## Cell-surface proteome of human U-87 MG glioblastoma cells compared with immortalized human astrocytes

Surface proteins of intact U-87 MG glioblastoma cells and of an immortalized human astrocyte line were labelled with membrane-impermeable Sulfo-NHS-SS-biotin, extracted in Triton X-114 and captured on streptavidin beads. The comparison aims to find surface proteins that distinguish the tumour cells from non-malignant astrocytes. The glioblastoma cells were grown in DMEM with fetal bovine serum, while the astrocytes were grown in a dedicated commercial astrocyte medium.

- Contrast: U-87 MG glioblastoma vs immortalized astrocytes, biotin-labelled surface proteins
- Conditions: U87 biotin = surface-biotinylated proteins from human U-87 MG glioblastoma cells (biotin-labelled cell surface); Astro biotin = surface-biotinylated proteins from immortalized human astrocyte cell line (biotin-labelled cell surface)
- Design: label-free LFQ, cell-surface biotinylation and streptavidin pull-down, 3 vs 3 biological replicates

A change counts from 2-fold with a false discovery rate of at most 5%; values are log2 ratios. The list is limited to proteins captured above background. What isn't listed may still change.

Of 849 proteins compared, none was higher and 6 lower in “U87 biotin” than in “Astro biotin”.

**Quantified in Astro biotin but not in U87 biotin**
Inactive tyrosine-protein kinase 7 (PTK7) [Q13308]: 3/3 replicates; Thy-1 membrane glycoprotein (THY1) [P04216]: 3/3 replicates; Cell adhesion molecule 3 (CADM3) [Q8N126]: 3/3 replicates; Cell adhesion molecule 4 (CADM4) [Q8NFZ8]: 3/3 replicates; Aminopeptidase N (ANPEP) [P15144]: 3/3 replicates; Junction plakoglobin (JUP) [P14923]: 3/3 replicates.

The proteins detected in astrocyte surface captures but not detected in U-87 MG include the neural adhesion molecules CADM3 and CADM4, THY1, PTK7 and aminopeptidase N, along with the junctional protein plakoglobin. Because the two lines differ in origin and in culture medium, differences cannot be attributed to malignancy alone, and an immortalized astrocyte line may not fully represent astrocytes in the brain.